## Proteins in excretory/secretory products of Toxoplasma gondii tachyzoites from infected mice [1-306 of 613]

Toxoplasma gondii tachyzoites were harvested from infected mice and allowed to release their excretory/secretory products, which were collected and analysed. Tachyzoites secrete proteins from three sets of apical organelles in sequence: micronemes (MIC proteins) for attachment, rhoptries (ROP proteins) for invasion, and dense granules (GRA proteins) that remodel the parasitophorous vacuole. Matches were searched against the parasite proteome only, so any mouse proteins carried over from the host were not assessed.

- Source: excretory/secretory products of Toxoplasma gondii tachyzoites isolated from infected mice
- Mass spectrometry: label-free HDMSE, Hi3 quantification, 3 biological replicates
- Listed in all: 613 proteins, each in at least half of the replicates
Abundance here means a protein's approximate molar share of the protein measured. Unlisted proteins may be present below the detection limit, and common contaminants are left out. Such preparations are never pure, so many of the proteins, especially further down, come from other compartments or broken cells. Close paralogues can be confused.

1. SAG-related sequence SRS29B (TGGT1_233460) — 2.3%
2. Dense granule protein GRA1 (TGGT1_270250) — 1.8%
3. Glucose-6-phosphate 1-dehydrogenase (TGGT1_294200) — 1.6%
4. Actin (TGGT1_411760) — 1.4%
5. SAG-related sequence SRS34A (TGGT1_271050) — 1.4%
6. Glyceraldehyde-3-phosphate dehydrogenase (TGGT1_289690) — 1.3%
7. Microneme protein MIC2 (TGGT1_201780) — 1.1%
8. Transmembrane protein (TGGT1_215980) — 1.1%
9. Actin ACT1 (TGGT1_209030) — 1.1%
10. Microneme protein MIC1 (TGGT1_291890) — 1.1%
11. Dense granule protein GRA7 (TGGT1_203310) — 1.1%
12. 14-3-3 protein (TGGT1_263090) — 1%
13. Histone H4 (TGGT1_239260) — 0.97%
14. Rhoptry protein ROP9 (TGGT1_243730) — 0.95%
15. SAG-related sequence SRS52A (TGGT1_315320) — 0.93%
16. L-lactate dehydrogenase (TGGT1_232350) — 0.92%
17. Tryptophan--tRNA ligase, cytoplasmic (TGGT1_288360) — 0.91%
18. Peptidyl-prolyl cis-trans isomerase (TGGT1_221210) — 0.87%
19. Heat shock protein HSP70 (TGGT1_273760) — 0.87%
20. phosphopyruvate hydratase (TGGT1_268850) — 0.87%
21. Mitochondrial association factor 1 (TGGT1_220950) — 0.86%
22. poly(ADP-ribose) glycohydrolase (TGGT1_280380) — 0.85%
23. Protein disulfide-isomerase (TGGT1_211680) — 0.77%
24. Ribosomal protein RPP2 (TGGT1_309810) — 0.73%
25. Dense granule protein GRA12 (TGGT1_288650) — 0.73%
26. Elongation factor 1-alpha (TGGT1_286420A) — 0.72%
27. Dense granule protein GRA2 (TGGT1_227620) — 0.72%
28. Putative aminopeptidase n (TGGT1_224460) — 0.72%
29. Putative transmembrane protein (TGGT1_410360) — 0.71%
30. Putative transmembrane protein (TGGT1_410370) — 0.69%
31. Pyrophosphate--fructose 6-phosphate 1-phosphotransferase (TGGT1_226960) — 0.68%
32. Uncharacterized protein (TGGT1_215220) — 0.64%
33. Fructose-bisphosphate aldolase (TGGT1_236040) — 0.63%
34. peptidylprolyl isomerase (TGGT1_205700) — 0.62%
35. Toxofilin (TGGT1_214080) — 0.6%
36. Superoxide dismutase (TGGT1_316310) — 0.6%
37. Histone H3 (TGGT1_261240) — 0.59%
38. Dense granule protein GRA3 (TGGT1_227280) — 0.58%
39. arginine--tRNA ligase (TGGT1_210840) — 0.57%
40. SAG-related sequence SRS57 (TGGT1_308020) — 0.56%
41. Putative alkyl hydroperoxide reductase/ Thiol specific antioxidant/ Mal allergen (TGGT1_217890) — 0.55%
42. Rhoptry kinase family protein ROP40 (Incomplete catalytic triad) (TGGT1_291960) — 0.52%
43. Heat shock protein HSP90 (TGGT1_288380) — 0.52%
44. Thioredoxin domain-containing protein (TGGT1_269950) — 0.52%
45. Nudix-type motif 9 isoform a family protein (TGGT1_247220) — 0.5%
46. Rhoptry protein ROP8 (TGGT1_363030) — 0.5%
47. Transmembrane protein (TGGT1_269690) — 0.5%
48. SAG-related sequence SRS51 (TGGT1_308840) — 0.49%
49. Uncharacterized protein (TGGT1_234380) — 0.49%
50. Apical membrane antigen AMA1 (TGGT1_255260) — 0.48%
51. Histidine acid phosphatase superfamily protein (TGGT1_308950) — 0.48%
52. Putative heat shock protein 90 (TGGT1_244560) — 0.45%
53. aconitate hydratase (TGGT1_226730) — 0.45%
54. Putative translation elongation factor 2 family protein (TGGT1_205470) — 0.44%
55. Dense granule protein GRA6 (TGGT1_275440) — 0.42%
56. Eukaryotic translation initiation factor 5A (TGGT1_251810) — 0.41%
57. MIC2-associated protein M2AP (TGGT1_214940) — 0.41%
58. Actin depolymerizing factor ADF (TGGT1_220400) — 0.41%
59. Nucleoside diphosphate kinase (TGGT1_295350) — 0.4%
60. Chaperonin protein BiP (TGGT1_311720) — 0.39%
61. Serpin (Serine proteinase inhibitor) superfamily protein (TGGT1_246130) — 0.39%
62. 60S acidic ribosomal protein P0 (TGGT1_218410) — 0.39%
63. Perforin-like protein PLP1 (TGGT1_204130) — 0.38%
64. Ribosomal protein RPP1 (TGGT1_260260) — 0.37%
65. Putative activating signal cointegrator 1 complex subunit 3 family 1 ASCC3L1 (TGGT1_223390) — 0.37%
66. Microneme protein MIC4 (TGGT1_208030) — 0.35%
67. Uncharacterized protein (TGGT1_237880) — 0.34%
68. Dense granule protein DG32 (TGGT1_297880) — 0.34%
69. Cell division protein CDC48CY (TGGT1_273090) — 0.33%
70. Ribosomal protein RPL23A (TGGT1_238010) — 0.33%
71. SAG-related sequence SRS25 (TGGT1_213280) — 0.33%
72. Phosphoglycerate kinase (TGGT1_318230) — 0.33%
73. Inhibitor of cysteine protease 1 (TGGT1_257380) — 0.32%
74. Uncharacterized protein (TGGT1_243930) — 0.32%
75. Kelch motif protein (TGGT1_319340) — 0.32%
76. Uncharacterized protein (TGGT1_316250) — 0.3%
77. Dense granule protein GRA14 (TGGT1_239740) — 0.29%
78. Transketolase (TGGT1_318310) — 0.29%
79. Toxolysin TLN4 (TGGT1_206510) — 0.29%
80. Putative omega secalin (TGGT1_231960) — 0.29%
81. protein-serine/threonine phosphatase (TGGT1_270320) — 0.28%
82. isocitrate dehydrogenase (NADP(+)) (TGGT1_313140) — 0.28%
83. Rhoptry protein ROP15 (TGGT1_211290) — 0.28%
84. Histone H2A (TGGT1_300200) — 0.27%
85. Phosphoglycerate mutase (TGGT1_297060) — 0.27%
86. Phosphorylase family protein (TGGT1_310640) — 0.27%
87. MCM2/3/5 family protein (TGGT1_216730) — 0.27%
88. Tubulin alpha chain (TGGT1_316400B) — 0.27%
89. Putative peroxiredoxin 6 (TGGT1_309210) — 0.25%
90. Guanine nucleotide-binding protein (TGGT1_216880) — 0.25%
91. SAG-related sequence SRS44 (TGGT1_264660) — 0.25%
92. RNA recognition motif-containing protein (TGGT1_262620) — 0.25%
93. Dense granule protein GRA4 (TGGT1_310780) — 0.25%
94. Uncharacterized protein (TGGT1_283540) — 0.24%
95. Transmembrane protein (TGGT1_220240) — 0.24%
96. Glycoprotein (TGGT1_214790) — 0.24%
97. Splicing factor SF2 (TGGT1_319530) — 0.24%
98. Microneme protein MIC5 (TGGT1_277080) — 0.24%
99. 3-methyl-2-oxobutanoate dehydrogenase (2-methylpropanoyl-transferring) (TGGT1_314400) — 0.23%
100. Eukaryotic translation initiation factor 3 subunit L (TGGT1_273460) — 0.23%
101. L-lactate dehydrogenase (TGGT1_318430) — 0.23%
102. Profilin (TGGT1_293690) — 0.23%
103. Thioredoxin (TGGT1_293870) — 0.23%
104. Transmembrane protein (TGGT1_258870A) — 0.23%
105. Rhoptry protein ROP4 (TGGT1_295125) — 0.22%
106. Putative transmembrane protein (TGGT1_411470) — 0.22%
107. TGGT1_270240 — 0.22%
108. Myosin A (TGGT1_235470) — 0.22%
109. Serine hydroxymethyltransferase (TGGT1_234190) — 0.22%
110. Microneme protein MIC17A (TGGT1_200250) — 0.22%
111. Glucose-6-phosphate 1-dehydrogenase (TGGT1_278830) — 0.22%
112. Putative aminopeptidase N (TGGT1_224350A) — 0.22%
113. Clathrin heavy chain (TGGT1_290950) — 0.22%
114. Nucleosome assembly protein (Nap) protein (TGGT1_244110) — 0.22%
115. Histone H2B (TGGT1_209910) — 0.22%
116. Microneme protein MIC11 (TGGT1_204530) — 0.22%
117. Uncharacterized protein (TGGT1_249970) — 0.21%
118. phosphoserine transaminase (TGGT1_218780) — 0.21%
119. Lysine decarboxylase family protein (TGGT1_236570) — 0.21%
120. HTH La-type RNA-binding domain-containing protein (TGGT1_268950) — 0.21%
121. Rhoptry neck protein RON8 (TGGT1_306060) — 0.21%
122. DnaK family protein (TGGT1_219310) — 0.21%
123. Immune mapped protein 2 N-terminal domain-containing protein (TGGT1_255420) — 0.21%
124. H/ACA ribonucleoprotein complex subunit 2 (TGGT1_236580) — 0.21%
125. Transmembrane protein (TGGT1_279100) — 0.2%
126. serine--tRNA ligase (TGGT1_251690) — 0.2%
127. RNA helicase (TGGT1_250770) — 0.2%
128. Putative lanp (TGGT1_271810) — 0.2%
129. Uncharacterized protein (TGGT1_312420) — 0.2%
130. Rhoptry protein ROP5 (TGGT1_308090) — 0.19%
131. Uncharacterized protein (TGGT1_213050) — 0.19%
132. Transmembrane protein (TGGT1_289380) — 0.19%
133. cAMP-dependent protein kinase regulatory subunit (TGGT1_242070) — 0.19%
134. Heat shock protein HSP60 (TGGT1_247550) — 0.19%
135. Tubulin beta chain (TGGT1_266960) — 0.19%
136. Adenosylhomocysteinase (TGGT1_225050) — 0.19%
137. Uncharacterized protein (TGGT1_240060) — 0.19%
138. Eukaryotic translation initiation factor 3 subunit C (TGGT1_294620) — 0.19%
139. Peroxiredoxin PRX3 (TGGT1_230410) — 0.18%
140. Calcium-dependent protein kinase 1 (TGGT1_305860) — 0.18%
141. RNA recognition motif-containing protein (TGGT1_291930) — 0.18%
142. Pyruvate kinase (TGGT1_256760) — 0.18%
143. Ribosomal protein RPL8 (TGGT1_204020) — 0.18%
144. Glucose-6-phosphate isomerase (TGGT1_283780) — 0.18%
145. Myosin D (TGGT1_263180) — 0.18%
146. SCP family extracellular subfamily protein (TGGT1_239890) — 0.18%
147. transaldolase (TGGT1_229360) — 0.17%
148. S15 sporozoite-expressed protein (TGGT1_216650) — 0.17%
149. D-3-phosphoglycerate dehydrogenase (TGGT1_239820) — 0.17%
150. Microneme protein MIC10 (TGGT1_250710) — 0.17%
151. Ubiquitin-conjugating enzyme subfamily protein (TGGT1_319870) — 0.17%
152. Transmembrane protein (TGGT1_219810) — 0.17%
153. Transmembrane protein (TGGT1_203600) — 0.17%
154. Dense granule protein GRA5 (TGGT1_286450) — 0.17%
155. Putative nucleolar protein 5 (TGGT1_205510) — 0.17%
156. proline--tRNA ligase (TGGT1_219850) — 0.16%
157. Putative nucleosome assembly protein (NAP) (TGGT1_288630) — 0.16%
158. Ribosomal-ubiquitin protein RPL40 (TGGT1_289750) — 0.16%
159. Myosin C (TGGT1_255190) — 0.16%
160. Microneme protein MIC6 (TGGT1_218520) — 0.16%
161. Nucleolar protein 56 (TGGT1_247470) — 0.16%
162. GTP-binding nuclear protein (TGGT1_248340) — 0.16%
163. Acetyl-coenzyme A synthetase (TGGT1_266640) — 0.16%
164. Dense granule protein GRA9 (TGGT1_251540) — 0.15%
165. protein disulfide-isomerase (TGGT1_249270) — 0.15%
166. Dense granule protein GRA8 (TGGT1_254720) — 0.15%
167. Uncharacterized protein (TGGT1_211030) — 0.15%
168. SAG-related sequence SRS29A (TGGT1_233450) — 0.15%
169. Putative cytochrome c (TGGT1_219750) — 0.15%
170. Putative vacuolar atp synthase subunit e (TGGT1_305290) — 0.15%
171. SAG-related sequence SRS67 (TGGT1_226860) — 0.15%
172. Dihydrolipoyl dehydrogenase (TGGT1_206470) — 0.14%
173. Uncharacterized protein (TGGT1_289540) — 0.14%
174. Chitinase-like protein CLP1 (TGGT1_293770) — 0.14%
175. Alanine--tRNA ligase (TGGT1_219540) — 0.14%
176. H(+)-transporting two-sector ATPase (TGGT1_256970) — 0.14%
177. Uncharacterized protein (TGGT1_310090) — 0.14%
178. Putative splicing factor 3b, subunit 3 (TGGT1_230960) — 0.14%
179. Small ribosomal subunit protein uS5 (TGGT1_305520) — 0.14%
180. Inner membrane complex protein IMC2A (TGGT1_228170) — 0.14%
181. Heat shock protein (TGGT1_251780) — 0.14%
182. Vacuolar proton pump subunit B (TGGT1_219800) — 0.14%
183. Phosphotransferase enzyme family protein (TGGT1_320630) — 0.14%
184. Serine-threonine phosophatase 2C (PP2C) (TGGT1_231850) — 0.14%
185. Putative thioredoxin (TGGT1_209950) — 0.13%
186. Triosephosphate isomerase (TGGT1_225930) — 0.13%
187. GMP synthase [glutamine-hydrolyzing] (TGGT1_230450) — 0.13%
188. Uncharacterized protein (TGGT1_248740) — 0.13%
189. RNA recognition motif-containing protein (TGGT1_321500) — 0.13%
190. Small nuclear ribonucleoprotein E (TGGT1_275750) — 0.13%
191. Sm protein F (TGGT1_213410) — 0.13%
192. Rhoptry neck protein RON3 (TGGT1_223920) — 0.13%
193. Nuclear factor NF3 (TGGT1_260440) — 0.13%
194. V-type proton ATPase subunit G (TGGT1_246560) — 0.13%
195. threonine--tRNA ligase (TGGT1_300260) — 0.12%
196. Rhoptry kinase family protein ROP26 (Incomplete catalytic triad) (TGGT1_211260) — 0.12%
197. Ribosomal protein RPS14 (TGGT1_263700) — 0.12%
198. Uncharacterized protein (TGGT1_275650) — 0.12%
199. protein-serine/threonine phosphatase (TGGT1_282055) — 0.12%
200. Dihydrolipoamide acetyltransferase component of pyruvate dehydrogenase complex (TGGT1_319920) — 0.12%
201. Immune mapped protein 2 N-terminal domain-containing protein (TGGT1_232280) — 0.12%
202. Putative anonymous antigen-1 (TGGT1_312630) — 0.12%
203. Peptidase M16 inactive domain-containing protein (TGGT1_227948) — 0.12%
204. Calmodulin (TGGT1_269442) — 0.12%
205. phosphoenolpyruvate carboxykinase (ATP) (TGGT1_289650) — 0.12%
206. non-specific serine/threonine protein kinase (TGGT1_304740) — 0.12%
207. SAG-related sequence SRS17B (TGGT1_319350) — 0.12%
208. Fructose-bisphosphate aldolase (TGGT1_236050) — 0.11%
209. RNA helicase (TGGT1_216860) — 0.11%
210. Cyclic phosphodiesterase-like protein (TGGT1_249780) — 0.11%
211. Tsp1 domain TSP12 (Precursor),related protein (TGGT1_279420) — 0.11%
212. Transmembrane protein (TGGT1_212300) — 0.11%
213. DJ-1 family protein (TGGT1_214290) — 0.11%
214. Ribosomal protein (TGGT1_215470) — 0.11%
215. Putative proteasome subunit alpha1 (TGGT1_242290) — 0.11%
216. Rab 5 (TGGT1_267810) — 0.11%
217. Putative 60S ribosomal protein L7a (TGGT1_313560) — 0.11%
218. Transmembrane protein (TGGT1_200360) — 0.11%
219. Dihydropteroate synthase (TGGT1_259550) — 0.11%
220. acid phosphatase (TGGT1_219320) — 0.11%
221. Sm protein B (TGGT1_300280) — 0.11%
222. NAD/NADP octopine/nopaline dehydrogenase, alpha-helical domain-containing protein (TGGT1_290200) — 0.11%
223. Transmembrane protein (TGGT1_201390) — 0.11%
224. Catalase (TGGT1_232250) — 0.11%
225. Transmembrane protein (TGGT1_258870B) — 0.11%
226. glutamine--tRNA ligase (TGGT1_217460) — 0.11%
227. rRNA pseudouridine synthase (TGGT1_214210) — 0.1%
228. ATP synthase subunit beta (TGGT1_261950) — 0.1%
229. Bifunctional dihydrofolate reductase-thymidylate synthase (TGGT1_249180) — 0.1%
230. Putative cyclase-associated protein (TGGT1_310030) — 0.1%
231. Histone H2A (TGGT1_261250) — 0.1%
232. Rhoptry protein ROP18 (TGGT1_205250) — 0.1%
233. Domain K-type RNA binding proteins family protein (TGGT1_235930) — 0.1%
234. leucine--tRNA ligase (TGGT1_292080) — 0.1%
235. Putative ubiquitin specific protease 39 isoform 2 (TGGT1_294360) — 0.1%
236. Small nuclear ribonucleoprotein Sm D3 (TGGT1_309740) — 0.1%
237. Hypoxanthine phosphoribosyltransferase (TGGT1_200320) — 0.098%
238. Heat shock protein (TGGT1_324600) — 0.098%
239. Small ribosomal subunit protein eS1 (TGGT1_232710) — 0.098%
240. Rhoptry protein ROP7 (TGGT1_295110) — 0.097%
241. Rhoptry kinase family protein ROP11 (Incomplete catalytic triad) (TGGT1_227810) — 0.096%
242. Uncharacterized protein (TGGT1_268790) — 0.096%
243. RNA recognition motif-containing protein (TGGT1_290660) — 0.096%
244. 2-oxoisovalerate dehydrogenase subunit alpha (TGGT1_239490) — 0.095%
245. Microtubule-binding protein (TGGT1_249990) — 0.094%
246. Glutamate/leucine/phenylalanine/valine dehydrogenase family protein (TGGT1_249390) — 0.094%
247. Rhoptry protein ROP1 (TGGT1_309590) — 0.094%
248. Transmembrane protein (TGGT1_204340) — 0.094%
249. Glycylpeptide N-tetradecanoyltransferase (TGGT1_209160) — 0.093%
250. 20 kDa chaperonin, chloroplastic (TGGT1_263530) — 0.092%
251. asparagine--tRNA ligase (TGGT1_270510) — 0.092%
252. Transmembrane protein (TGGT1_299780) — 0.091%
253. Ribosomal protein RPL12 (TGGT1_254440) — 0.09%
254. Uncharacterized protein (TGGT1_250820) — 0.09%
255. Heat shock protein HSP21 (TGGT1_312600) — 0.09%
256. proteasome endopeptidase complex (TGGT1_223590) — 0.09%
257. Putative U2 small nuclear ribonucleoprotein family protein (TGGT1_205010) — 0.09%
258. Proteasome subunit alpha type (TGGT1_239500) — 0.085%
259. Mitotic checkpoint protein, BUB3 family protein (TGGT1_245470) — 0.085%
260. CTP synthase (TGGT1_299210) — 0.085%
261. fructose-bisphosphatase (TGGT1_247510) — 0.085%
262. Transmembrane protein (TGGT1_306270) — 0.084%
263. Transmembrane protein (TGGT1_237015) — 0.084%
264. Superoxide dismutase [Fe] (TGGT1_316330) — 0.084%
265. Transmembrane protein (TGGT1_225160) — 0.084%
266. Succinate--CoA ligase [ADP-forming] subunit beta, mitochondrial (TGGT1_309752) — 0.083%
267. Enoyl-acyl carrier reductase ENR (TGGT1_251930) — 0.082%
268. Putative histamine-releasing factor (TGGT1_251680) — 0.081%
269. Leucyl aminopeptidase LAP (TGGT1_290670) — 0.081%
270. Putative elongation factor 1-gamma (TGGT1_300140) — 0.08%
271. Ribosomal protein RPS20 (TGGT1_223050) — 0.08%
272. Pre-mRNA-processing factor 19 (TGGT1_320210) — 0.08%
273. glutamate dehydrogenase (NADP(+)) (TGGT1_293180) — 0.08%
274. SAG-related sequence SRS11 (TGGT1_208850) — 0.079%
275. IMC sub-compartment protein ISP3 (TGGT1_316540) — 0.079%
276. IMC-associated protein 1 (TGGT1_283510) — 0.079%
277. Alveolin domain containing intermediate filament IMC3 (TGGT1_216000) — 0.078%
278. Transmembrane protein (TGGT1_310790) — 0.078%
279. Uncharacterized protein (TGGT1_309760) — 0.077%
280. Succinate dehydrogenase [ubiquinone] flavoprotein subunit, mitochondrial (TGGT1_215590) — 0.076%
281. Signal recognition particle receptor alpha subunit (TGGT1_280610) — 0.076%
282. Nuclear factor NF7 (TGGT1_248810) — 0.076%
283. Proteasome subunit alpha type (TGGT1_258150) — 0.076%
284. Dense-granule antigen DG32 (TGGT1_222170) — 0.075%
285. EF-1 guanine nucleotide exchange domain-containing protein (TGGT1_226410) — 0.075%
286. Proteasome subunit alpha type-2 (TGGT1_287210) — 0.074%
287. Glucosephosphate-mutase GPM1 (TGGT1_285980B) — 0.074%
288. S15 sporozoite-expressed protein (TGGT1_202390) — 0.073%
289. Phospholipase/carboxylesterase (TGGT1_228290) — 0.073%
290. Putative adenylate kinase (TGGT1_224900) — 0.073%
291. Heat shock protein HSP29 (TGGT1_289600) — 0.073%
292. Thioredoxin reductase (TGGT1_309730) — 0.073%
293. Transmembrane protein (TGGT1_293430) — 0.072%
294. RNA recognition motif-containing protein (TGGT1_236540) — 0.071%
295. Surp module domain-containing protein (TGGT1_246500) — 0.071%
296. NAC domain-containing protein (TGGT1_205558) — 0.07%
297. Uncharacterized protein (TGGT1_230180) — 0.07%
298. RNA recognition motif-containing protein (TGGT1_264610) — 0.07%
299. RNA helicase (TGGT1_256770) — 0.07%
300. Proteasome subunit beta (TGGT1_280710) — 0.069%
301. Pre-mRNA processing splicing factor PRP8 (TGGT1_231970) — 0.069%
302. Importin subunit alpha (TGGT1_252290) — 0.069%
303. RNA recognition motif-containing protein (TGGT1_265530) — 0.068%
304. Eukaryotic translation initiation factor 2 subunit 1 (TGGT1_313230) — 0.068%
305. DnaK family protein (TGGT1_226830) — 0.067%
306. Small nuclear ribonucleoprotein Sm D1 (TGGT1_267350) — 0.067%

Proteins from all three secretory organelles rank high alongside the major surface antigen SRS29B (SAG1): the dense granule proteins GRA1 and GRA7, the adhesins MIC2 and MIC1, and ROP9. Cytosolic and nuclear proteins such as glucose-6-phosphate dehydrogenase, GAPDH, lactate dehydrogenase, enolase and histone H4 are also abundant. This suggests that part of the material comes from lysed parasites or from non-classical release rather than from regulated secretion.